**RPL27a – Ribosomal protein L27a, Chlamydomonas reinhardtii**

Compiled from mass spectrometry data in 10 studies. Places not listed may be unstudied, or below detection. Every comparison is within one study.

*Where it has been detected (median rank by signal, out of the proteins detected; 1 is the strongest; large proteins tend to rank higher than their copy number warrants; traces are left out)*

* cultured cells | #180 of 1900 (9 studies, middle half 93 to 260)

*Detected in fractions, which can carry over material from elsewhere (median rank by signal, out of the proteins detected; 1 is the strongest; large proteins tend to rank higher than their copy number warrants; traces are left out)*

* cultured cells, extracellular vesicles | #240 of 1400 (1 study)

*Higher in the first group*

* cultures of Chlamydomonas reinhardtii low-starch strain CC-4325 sta1-1 grown in TAP medium | 0.2 M NaCl for 18 h vs time-matched control without added NaCl | 1.3× (n=2)